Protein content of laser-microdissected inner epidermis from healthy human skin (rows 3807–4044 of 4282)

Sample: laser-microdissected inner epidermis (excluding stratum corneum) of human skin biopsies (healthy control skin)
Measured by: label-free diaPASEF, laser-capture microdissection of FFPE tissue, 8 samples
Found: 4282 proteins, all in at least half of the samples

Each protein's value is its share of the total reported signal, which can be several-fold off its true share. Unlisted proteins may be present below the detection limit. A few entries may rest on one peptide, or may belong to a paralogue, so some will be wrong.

ATP-dependent RNA helicase DDX51 (DDX51) [Q8N8A6] — 16 ppm, found in 5 of 8
Parathymosin (PTMS) [P20962] — 16 ppm, found in 6 of 8
Glutathione S-transferase Mu 4 (GSTM4) [Q03013] — 16 ppm, found in 6 of 8
mRNA export factor GLE1 (GLE1) [Q53GS7] — 16 ppm, found in 5 of 8
Large ribosomal subunit protein bL21m (MRPL21) [Q7Z2W9] — 16 ppm, found in 5 of 8
Probable arginine--tRNA ligase, mitochondrial (RARS2) [Q5T160] — 16 ppm, found in 6 of 8
Tumor protein D53 (TPD52L1) [Q16890] — 16 ppm, found in 5 of 8
Nucleoplasmin-3 (NPM3) [O75607] — 16 ppm, found in 6 of 8
Chloride intracellular channel protein 4 (CLIC4) [Q9Y696] — 16 ppm, found in 4 of 8
YTH domain-containing family protein 1 (YTHDF1) [Q9BYJ9] — 16 ppm, found in 7 of 8
Phosphatidylinositol 3-kinase regulatory subunit beta (PIK3R2) [O00459] — 16 ppm, found in 5 of 8
BTB/POZ domain-containing protein KCTD18 (KCTD18) [Q6PI47] — 16 ppm, found in 5 of 8
Inositol hexakisphosphate and diphosphoinositol-pentakisphosphate kinase 2 (PPIP5K2) [O43314] — 16 ppm, found in 5 of 8
Enoyl-CoA delta isomerase 2 (ECI2) [O75521] — 16 ppm, found in 6 of 8
TLE family member 5 (TLE5) [Q08117] — 16 ppm, found in 6 of 8
Unconventional myosin-IXb (MYO9B) [Q13459] — 16 ppm, found in 6 of 8
Zinc finger protein 638 (ZNF638) [Q14966] — 16 ppm, found in 5 of 8
Wings apart-like protein homolog (WAPL) [Q7Z5K2] — 16 ppm, found in 6 of 8
Apolipoprotein A-IV (APOA4) [P06727] — 16 ppm, found in 4 of 8
Conserved oligomeric Golgi complex subunit 6 (COG6) [Q9Y2V7] — 16 ppm, found in 4 of 8
Protein argonaute-3 (AGO3) [Q9H9G7] — 16 ppm, found in 4 of 8
THO complex subunit 7 (THOC7) [Q6I9Y2] — 16 ppm, found in 5 of 8
Protein polybromo-1 (PBRM1) [Q86U86] — 16 ppm, found in 6 of 8
Eukaryotic translation initiation factor 4E-binding protein 1 (EIF4EBP1) [Q13541] — 16 ppm, found in 6 of 8
FLYWCH family member 2 (FLYWCH2) [Q96CP2] — 16 ppm, found in 5 of 8
Cytochrome P450 20A1 (CYP20A1) [Q6UW02] — 16 ppm, found in 4 of 8
Nucleolar protein 16 (NOP16) [Q9Y3C1] — 16 ppm, found in 4 of 8
Deoxynucleotidyltransferase terminal-interacting protein 2 (DNTTIP2) [Q5QJE6] — 16 ppm, found in 5 of 8
AP-5 complex subunit zeta-1 (AP5Z1) [O43299] — 16 ppm, found in 7 of 8
Secernin-1 (SCRN1) [Q12765] — 16 ppm, found in 4 of 8
Small acidic protein (SMAP) [O00193] — 16 ppm
C4b-binding protein alpha chain (C4BPA) [P04003] — 16 ppm, found in 4 of 8
Poly(A) RNA polymerase, mitochondrial (MTPAP) [Q9NVV4] — 16 ppm, found in 4 of 8
Fibulin-5 (FBLN5) [Q9UBX5] — 16 ppm, found in 4 of 8
RNA-binding protein 28 (RBM28) [Q9NW13] — 16 ppm, found in 6 of 8
Integrator complex assembly factor BRAT1 (BRAT1) [Q6PJG6] — 16 ppm, found in 4 of 8
tRNA-splicing endonuclease subunit Sen34 (TSEN34) [Q9BSV6] — 15 ppm, found in 5 of 8
Small ribosomal subunit protein uS3m (MRPS24) [Q96EL2] — 15 ppm, found in 4 of 8
NADH-ubiquinone oxidoreductase chain 2 (MT-ND2) [P03891] — 15 ppm, found in 6 of 8
Syntaxin-binding protein 1 (STXBP1) [P61764] — 15 ppm, found in 5 of 8
Myotubularin-related protein 12 (MTMR12) [Q9C0I1] — 15 ppm
Coiled-coil domain-containing protein 50 (CCDC50) [Q8IVM0] — 15 ppm
Tumor protein p63-regulated gene 1 protein (TPRG1) [Q6ZUI0] — 15 ppm, found in 4 of 8
FMR1-interacting protein NUFIP2 (NUFIP2) [Q7Z417] — 15 ppm, found in 6 of 8
Intraflagellar transport protein 25 homolog (IFT25) [Q9Y547] — 15 ppm, found in 4 of 8
WD repeat-containing protein 3 (WDR3) [Q9UNX4] — 15 ppm, found in 6 of 8
Protein RUFY3 (RUFY3) [Q7L099] — 15 ppm, found in 4 of 8
Nuclear receptor corepressor 1 (NCOR1) [O75376] — 15 ppm, found in 6 of 8
Tubulin-specific chaperone E (TBCE) [Q15813] — 15 ppm, found in 6 of 8
5'-AMP-activated protein kinase subunit beta-2 (PRKAB2) [O43741] — 15 ppm, found in 6 of 8
Monocarboxylate transporter 2 (SLC16A7) [O60669] — 15 ppm
Pre-mRNA-splicing factor RBM22 (RBM22) [Q9NW64] — 15 ppm, found in 4 of 8
Acyl-CoA dehydrogenase family member 10 (ACAD10) [Q6JQN1] — 15 ppm, found in 4 of 8
Alpha/beta hydrolase domain-containing protein 17B (ABHD17B) [Q5VST6] — 15 ppm, found in 5 of 8
Small subunit processome component 20 homolog (UTP20) [O75691] — 15 ppm, found in 6 of 8
Tyrosine-protein phosphatase non-receptor type 21 (PTPN21) [Q16825] — 15 ppm, found in 5 of 8
Monofunctional C1-tetrahydrofolate synthase, mitochondrial (MTHFD1L) [Q6UB35] — 15 ppm, found in 4 of 8
Rho GTPase-activating protein 23 (ARHGAP23) [Q9P227] — 15 ppm, found in 4 of 8
Nesprin-1 (SYNE1) [Q8NF91] — 15 ppm, found in 5 of 8
U4/U6.U5 small nuclear ribonucleoprotein 27 kDa protein (SNRNP27) [Q8WVK2] — 15 ppm, found in 5 of 8
Syntaxin-17 (STX17) [P56962] — 15 ppm, found in 4 of 8
Trafficking protein particle complex subunit 2 (TRAPPC2) [P0DI81] — 15 ppm, found in 5 of 8
Protein GPR107 (GPR107) [Q5VW38] — 15 ppm, found in 4 of 8
Suppressor of SWI4 1 homolog (PPAN) [Q9NQ55] — 15 ppm, found in 5 of 8
Transcription elongation factor A protein-like 3 (TCEAL3) [Q969E4] — 15 ppm, found in 4 of 8
Neurogenic locus notch homolog protein 2 (NOTCH2) [Q04721] — 15 ppm, found in 5 of 8
Uracil-DNA glycosylase (UNG) [P13051] — 15 ppm
E3 ubiquitin-protein ligase ZFP91 (ZFP91) [Q96JP5] — 15 ppm, found in 6 of 8
Lysosomal acid phosphatase (ACP2) [P11117] — 15 ppm, found in 6 of 8
Mothers against decapentaplegic homolog 2 (SMAD2) [Q15796] — 15 ppm, found in 6 of 8
Cohesin subunit SA-1 (STAG1) [Q8WVM7] — 15 ppm, found in 5 of 8
Amyloid-beta precursor protein (APP) [P05067] — 15 ppm, found in 4 of 8
Phosphatidylglycerophosphatase and protein-tyrosine phosphatase 1 (PTPMT1) [Q8WUK0] — 15 ppm, found in 7 of 8
Pro-cathepsin H (CTSH) [P09668] — 15 ppm, found in 5 of 8
GRAM domain-containing protein 4 (GRAMD4) [Q6IC98] — 15 ppm, found in 6 of 8
Charged multivesicular body protein 7 (CHMP7) [Q8WUX9] — 15 ppm, found in 7 of 8
RING finger protein 214 (RNF214) [Q8ND24] — 15 ppm, found in 4 of 8
Dynein axonemal assembly factor 10 (DNAAF10) [Q96MX6] — 15 ppm, found in 5 of 8
Sterile alpha motif domain-containing protein 1 (SAMD1) [Q6SPF0] — 15 ppm, found in 6 of 8
Interleukin-1 receptor-associated kinase 4 (IRAK4) [Q9NWZ3] — 15 ppm, found in 4 of 8
S-adenosylmethionine synthase isoform type-1 (MAT1A) [Q00266] — 15 ppm, found in 4 of 8
RUS family member 1 (RUSF1) [Q96GQ5] — 15 ppm, found in 5 of 8
Midasin (MDN1) [Q9NU22] — 15 ppm, found in 4 of 8
Lipoprotein lipase (LPL) [P06858] — 15 ppm, found in 5 of 8
Zinc transporter ZIP11 (SLC39A11) [Q8N1S5] — 15 ppm, found in 5 of 8
Mitochondrial inner membrane m-AAA protease component paraplegin (SPG7) [Q9UQ90] — 15 ppm, found in 4 of 8
Fibulin-2 (FBLN2) [P98095] — 15 ppm, found in 5 of 8
E3 ubiquitin-protein transferase MAEA (MAEA) [Q7L5Y9] — 15 ppm, found in 7 of 8
MHC class II regulatory factor RFX1 (RFX1) [P22670] — 15 ppm, found in 5 of 8
E3 ubiquitin-protein ligase Itchy homolog (ITCH) [Q96J02] — 15 ppm, found in 6 of 8
CYFIP-related Rac1 interactor A (CYRIA) [Q9H0Q0] — 15 ppm, found in 5 of 8
RAC-alpha serine/threonine-protein kinase (AKT1) [P31749] — 15 ppm, found in 7 of 8
Large ribosomal subunit protein uL18m (MRPL18) [Q9H0U6] — 14 ppm, found in 4 of 8
U3 small nucleolar RNA-associated protein 15 homolog (UTP15) [Q8TED0] — 14 ppm, found in 6 of 8
Ceroid-lipofuscinosis neuronal protein 6 (CLN6) [Q9NWW5] — 14 ppm, found in 4 of 8
SH2B adapter protein 1 (SH2B1) [Q9NRF2] — 14 ppm, found in 4 of 8
BCAS3 microtubule associated cell migration factor (BCAS3) [Q9H6U6] — 14 ppm, found in 5 of 8
Protein O-glucosyltransferase 3 (POGLUT3) [Q7Z4H8] — 14 ppm, found in 4 of 8
Abasic site processing protein HMCES (HMCES) [Q96FZ2] — 14 ppm, found in 5 of 8
NEDD4-binding protein 2-like 1 (N4BP2L1) [Q5TBK1] — 14 ppm, found in 4 of 8
DNA (cytosine-5)-methyltransferase 1 (DNMT1) [P26358] — 14 ppm, found in 4 of 8
Putative divalent cation/proton antiporter TMEM165 (TMEM165) [Q9HC07] — 14 ppm, found in 6 of 8
Clathrin light chain A (CLTA) [P09496] — 14 ppm, found in 5 of 8
Sentrin-specific protease 3 (SENP3) [Q9H4L4] — 14 ppm, found in 5 of 8
Eukaryotic translation initiation factor 4E-binding protein 2 (EIF4EBP2) [Q13542] — 14 ppm, found in 5 of 8
Proline dehydrogenase 1, mitochondrial (PRODH) [O43272] — 14 ppm, found in 6 of 8
Mitochondrial adenyl nucleotide antiporter SLC25A25 (SLC25A25) [Q6KCM7] — 14 ppm, found in 4 of 8
Sperm-associated antigen 7 (SPAG7) [O75391] — 14 ppm, found in 6 of 8
AP2-associated protein kinase 1 (AAK1) [Q2M2I8] — 14 ppm, found in 7 of 8
Proline-rich protein PRCC (PRCC) [Q92733] — 14 ppm, found in 6 of 8
Protein Njmu-R1 (C17orf75) [Q9HAS0] — 14 ppm, found in 5 of 8
Nucleolar pre-ribosomal-associated protein 1 (URB1) [O60287] — 14 ppm, found in 6 of 8
Guanosine-3',5'-bis(diphosphate) 3'-pyrophosphohydrolase MESH1 (HDDC3) [Q8N4P3] — 14 ppm, found in 5 of 8
F-box only protein 7 (FBXO7) [Q9Y3I1] — 14 ppm, found in 7 of 8
Equilibrative nucleoside transporter 1 (SLC29A1) [Q99808] — 14 ppm, found in 5 of 8
2-(3-amino-3-carboxypropyl)histidine synthase subunit 1 (DPH1) [Q9BZG8] — 14 ppm, found in 5 of 8
M-phase phosphoprotein 6 (MPHOSPH6) [Q99547] — 14 ppm, found in 4 of 8
Volume-regulated anion channel subunit LRRC8E (LRRC8E) [Q6NSJ5] — 14 ppm, found in 4 of 8
Alpha-2-macroglobulin receptor-associated protein (LRPAP1) [P30533] — 14 ppm, found in 4 of 8
CD151 antigen (CD151) [P48509] — 14 ppm, found in 5 of 8
Coronin-2A (CORO2A) [Q92828] — 14 ppm, found in 5 of 8
eEF1A lysine and N-terminal methyltransferase (METTL13) [Q8N6R0] — 14 ppm, found in 5 of 8
Queuine tRNA-ribosyltransferase accessory subunit 2 (QTRT2) [Q9H974] — 14 ppm, found in 5 of 8
Ras-related protein Rab-22A (RAB22A) [Q9UL26] — 14 ppm, found in 5 of 8
RNA 3'-terminal phosphate cyclase-like protein (RCL1) [Q9Y2P8] — 14 ppm, found in 5 of 8
Trans-Golgi network integral membrane protein 2 (TGOLN2) [O43493] — 14 ppm, found in 6 of 8
Laminin subunit alpha-2 (LAMA2) [P24043] — 14 ppm, found in 4 of 8
Protein YIF1A (YIF1A) [O95070] — 14 ppm, found in 5 of 8
DnaJ homolog subfamily B member 12 (DNAJB12) [Q9NXW2] — 14 ppm, found in 4 of 8
WD repeat and HMG-box DNA-binding protein 1 (WDHD1) [O75717] — 14 ppm, found in 4 of 8
MORC family CW-type zinc finger protein 3 (MORC3) [Q14149] — 14 ppm, found in 6 of 8
RRP15-like protein (RRP15) [Q9Y3B9] — 14 ppm, found in 4 of 8
Conserved oligomeric Golgi complex subunit 8 (COG8) [Q96MW5] — 14 ppm, found in 4 of 8
Very large A-kinase anchor protein (CRYBG3) [Q68DQ2] — 14 ppm, found in 4 of 8
NADH dehydrogenase [ubiquinone] 1 alpha subcomplex assembly factor 4 (NDUFAF4) [Q9P032] — 14 ppm, found in 4 of 8
Chromodomain Y-like protein (CDYL) [Q9Y232] — 14 ppm, found in 5 of 8
Transformation/transcription domain-associated protein (TRRAP) [Q9Y4A5] — 14 ppm, found in 5 of 8
Mitotic-spindle organizing protein 2B (MZT2B) [Q6NZ67] — 14 ppm, found in 6 of 8
Serine incorporator 5 (SERINC5) [Q86VE9] — 14 ppm, found in 4 of 8
Death-inducer obliterator 1 (DIDO1) [Q9BTC0] — 14 ppm, found in 5 of 8
Calcium/calmodulin-dependent protein kinase type II subunit gamma (CAMK2G) [Q13555] — 14 ppm, found in 5 of 8
E3 ubiquitin-protein ligase TRIM65 (TRIM65) [Q6PJ69] — 14 ppm, found in 5 of 8
Tetratricopeptide repeat protein 39B (TTC39B) [Q5VTQ0] — 13 ppm, found in 4 of 8
Rabenosyn-5 (RBSN) [Q9H1K0] — 13 ppm, found in 4 of 8
Large ribosomal subunit protein uL10m (MRPL10) [Q7Z7H8] — 13 ppm, found in 4 of 8
Phosphoinositide-3-kinase-interacting protein 1 (PIK3IP1) [Q96FE7] — 13 ppm, found in 6 of 8
Nucleoredoxin (NXN) [Q6DKJ4] — 13 ppm, found in 4 of 8
Lipid scramblase CLPTM1L (CLPTM1L) [Q96KA5] — 13 ppm, found in 5 of 8
BICD family-like cargo adapter 2 (BICDL2) [A1A5D9] — 13 ppm, found in 4 of 8
Mothers against decapentaplegic homolog 1 (SMAD1) [Q15797] — 13 ppm, found in 5 of 8
Cytosolic 5'-nucleotidase 3A (NT5C3A) [Q9H0P0] — 13 ppm, found in 4 of 8
Alpha-aminoadipic semialdehyde synthase, mitochondrial (AASS) [Q9UDR5] — 13 ppm, found in 4 of 8
COMM domain-containing protein 7 (COMMD7) [Q86VX2] — 13 ppm, found in 7 of 8
TBC1 domain family member 2A (TBC1D2) [Q9BYX2] — 13 ppm, found in 5 of 8
Replication factor C subunit 2 (RFC2) [P35250] — 13 ppm, found in 4 of 8
Exportin-4 (XPO4) [Q9C0E2] — 13 ppm, found in 4 of 8
NEDD4-like E3 ubiquitin-protein ligase WWP2 (WWP2) [O00308] — 13 ppm, found in 5 of 8
Biogenesis of lysosome-related organelles complex 1 subunit 1 (BLOC1S1) [P78537] — 13 ppm, found in 4 of 8
Small ribosomal subunit protein uS5m (MRPS5) [P82675] — 13 ppm, found in 5 of 8
Gamma-synuclein (SNCG) [O76070] — 13 ppm, found in 6 of 8
Protein AAR2 homolog (AAR2) [Q9Y312] — 13 ppm, found in 5 of 8
Vesicle-trafficking protein SEC22a (SEC22A) [Q96IW7] — 13 ppm, found in 4 of 8
Pterin-4-alpha-carbinolamine dehydratase 2 (PCBD2) [Q9H0N5] — 13 ppm, found in 4 of 8
ATP-dependent RNA helicase DDX24 (DDX24) [Q9GZR7] — 13 ppm, found in 4 of 8
Serine/threonine-protein kinase A-Raf (ARAF) [P10398] — 13 ppm, found in 5 of 8
Copper-transporting ATPase 1 (ATP7A) [Q04656] — 13 ppm, found in 6 of 8
Thioredoxin-related transmembrane protein 2 (TMX2) [Q9Y320] — 13 ppm, found in 4 of 8
Ribosome quality control complex subunit TCF25 (TCF25) [Q9BQ70] — 13 ppm, found in 4 of 8
Dynactin subunit 6 (DCTN6) [O00399] — 13 ppm, found in 4 of 8
E3 ubiquitin-protein ligase TRIM56 (TRIM56) [Q9BRZ2] — 13 ppm, found in 4 of 8
Lysophospholipid acyltransferase 5 (LPCAT3) [Q6P1A2] — 13 ppm, found in 5 of 8
Myeloid cell nuclear differentiation antigen (MNDA) [P41218] — 13 ppm, found in 4 of 8
Transgelin (TAGLN) [Q01995] — 13 ppm, found in 4 of 8
Splicing regulator SDE2 (SDE2) [Q6IQ49] — 13 ppm, found in 6 of 8
Ribosome biogenesis protein NSA2 homolog (NSA2) [O95478] — 13 ppm, found in 4 of 8
Nibrin (NBN) [O60934] — 13 ppm, found in 4 of 8
Serine/threonine-protein kinase 11-interacting protein (STK11IP) [Q8N1F8] — 13 ppm, found in 4 of 8
Phosphatidylinositol-3,5-bisphosphate 3-phosphatase MTMR2 (MTMR2) [Q13614] — 13 ppm, found in 5 of 8
Biogenesis of lysosome-related organelles complex 1 subunit 3 (BLOC1S3) [Q6QNY0] — 13 ppm, found in 5 of 8
Acylphosphatase-1 (ACYP1) [P07311] — 13 ppm, found in 7 of 8
SR-related and CTD-associated factor 8 (SCAF8) [Q9UPN6] — 13 ppm, found in 6 of 8
Serine/threonine-protein kinase Nek7 (NEK7) [Q8TDX7] — 13 ppm, found in 4 of 8
Trafficking protein particle complex subunit 12 (TRAPPC12) [Q8WVT3] — 13 ppm, found in 4 of 8
Small ribosomal subunit protein bS21m (MRPS21) [P82921] — 13 ppm, found in 6 of 8
Cleavage and polyadenylation specificity factor subunit 4 (CPSF4) [O95639] — 13 ppm, found in 4 of 8
Sulfhydryl oxidase 1 (QSOX1) [O00391] — 13 ppm, found in 4 of 8
Oxysterol-binding protein-related protein 11 (OSBPL11) [Q9BXB4] — 13 ppm, found in 7 of 8
Cadherin EGF LAG seven-pass G-type receptor 1 (CELSR1) [Q9NYQ6] — 13 ppm, found in 4 of 8
Large ribosomal subunit protein bL20m (MRPL20) [Q9BYC9] — 13 ppm, found in 6 of 8
Papilin (PAPLN) [O95428] — 13 ppm, found in 4 of 8
Serine/threonine-protein kinase VRK1 (VRK1) [Q99986] — 12 ppm, found in 5 of 8
Ran-binding protein 9 (RANBP9) [Q96S59] — 12 ppm, found in 4 of 8
Probable proline--tRNA ligase, mitochondrial (PARS2) [Q7L3T8] — 12 ppm, found in 5 of 8
U3 small nucleolar ribonucleoprotein protein IMP4 (IMP4) [Q96G21] — 12 ppm, found in 5 of 8
Coiled-coil domain-containing protein 25 (CCDC25) [Q86WR0] — 12 ppm, found in 4 of 8
Probable ATP-dependent RNA helicase DDX41 (DDX41) [Q9UJV9] — 12 ppm, found in 5 of 8
Receptor-interacting serine/threonine-protein kinase 3 (RIPK3) [Q9Y572] — 12 ppm, found in 5 of 8
WASH complex subunit 3 (WASHC3) [Q9Y3C0] — 12 ppm, found in 4 of 8
1-acyl-sn-glycerol-3-phosphate acyltransferase epsilon (AGPAT5) [Q9NUQ2] — 12 ppm, found in 4 of 8
Alpha-1,3-mannosyl-glycoprotein 2-beta-N-acetylglucosaminyltransferase (MGAT1) [P26572] — 12 ppm, found in 5 of 8
Neutral amino acid transporter A (SLC1A4) [P43007] — 12 ppm, found in 4 of 8
Small ribosomal subunit protein uS15m (MRPS15) [P82914] — 12 ppm, found in 4 of 8
Protein transport protein Sec24D (SEC24D) [O94855] — 12 ppm, found in 4 of 8
RNA-binding protein 34 (RBM34) [P42696] — 12 ppm, found in 4 of 8
Oxysterol-binding protein-related protein 3 (OSBPL3) [Q9H4L5] — 12 ppm, found in 5 of 8
2-hydroxyacyl-CoA lyase 1 (HACL1) [Q9UJ83] — 12 ppm, found in 4 of 8
Rab GTPase-binding effector protein 1 (RABEP1) [Q15276] — 12 ppm, found in 5 of 8
Engulfment and cell motility protein 2 (ELMO2) [Q96JJ3] — 12 ppm, found in 7 of 8
Serine-protein kinase ATM (ATM) [Q13315] — 12 ppm, found in 4 of 8
NADH dehydrogenase [ubiquinone] flavoprotein 3, mitochondrial (NDUFV3) [P56181] — 12 ppm, found in 4 of 8
Ribosome-releasing factor 2, mitochondrial (GFM2) [Q969S9] — 12 ppm, found in 5 of 8
Small glutamine-rich tetratricopeptide repeat-containing protein alpha (SGTA) [O43765] — 12 ppm, found in 5 of 8
Transcription factor ETV6 (ETV6) [P41212] — 12 ppm, found in 5 of 8
SEC14-like protein 2 (SEC14L2) [O76054] — 12 ppm, found in 5 of 8
Carboxy-terminal domain RNA polymerase II polypeptide A small phosphatase 1 (CTDSP1) [Q9GZU7] — 12 ppm, found in 5 of 8
Cytochrome P450 4F11 (CYP4F11) [Q9HBI6] — 12 ppm, found in 5 of 8
Arf-GAP with SH3 domain, ANK repeat and PH domain-containing protein 2 (ASAP2) [O43150] — 12 ppm, found in 6 of 8
Myocardin-related transcription factor B (MRTFB) [Q9ULH7] — 12 ppm, found in 4 of 8
tRNA (adenine(58)-N(1))-methyltransferase non-catalytic subunit TRM6 (TRMT6) [Q9UJA5] — 12 ppm, found in 5 of 8
NEDD4-binding protein 1 (N4BP1) [O75113] — 12 ppm, found in 4 of 8
Atlastin-1 (ATL1) [Q8WXF7] — 12 ppm, found in 5 of 8
Mitochondrial potassium channel ATP-binding subunit (ABCB8) [Q9NUT2] — 12 ppm, found in 5 of 8
Solute carrier family 66 member 3 (SLC66A3) [Q8N755] — 12 ppm, found in 5 of 8
DNA-3-methyladenine glycosylase (MPG) [P29372] — 12 ppm, found in 5 of 8
Nucleolar protein 9 (NOP9) [Q86U38] — 12 ppm, found in 5 of 8
Leucine zipper protein 1 (LUZP1) [Q86V48] — 12 ppm, found in 4 of 8
Cyclic AMP-responsive element-binding protein 1 (CREB1) [P16220] — 12 ppm, found in 5 of 8
Transmembrane protein 87A (TMEM87A) [Q8NBN3] — 12 ppm, found in 5 of 8
Protein S100-P (S100P) [P25815] — 12 ppm, found in 4 of 8
Tuftelin-interacting protein 11 (TFIP11) [Q9UBB9] — 12 ppm, found in 5 of 8
Spartin (SPART) [Q8N0X7] — 12 ppm, found in 4 of 8
Adipogenesis regulatory factor (ADIRF) [Q15847] — 12 ppm, found in 6 of 8
Enoyl-CoA hydratase domain-containing protein 2, mitochondrial (ECHDC2) [Q86YB7] — 12 ppm, found in 6 of 8
FERM domain-containing protein 6 (FRMD6) [Q96NE9] — 12 ppm, found in 4 of 8
Large ribosomal subunit protein mL54 (MRPL54) [Q6P161] — 12 ppm, found in 4 of 8
Large ribosomal subunit protein mL49 (MRPL49) [Q13405] — 12 ppm, found in 4 of 8
Proline-rich protein 14 (PRR14) [Q9BWN1] — 12 ppm, found in 4 of 8
D-2-hydroxyglutarate dehydrogenase, mitochondrial (D2HGDH) [Q8N465] — 12 ppm, found in 4 of 8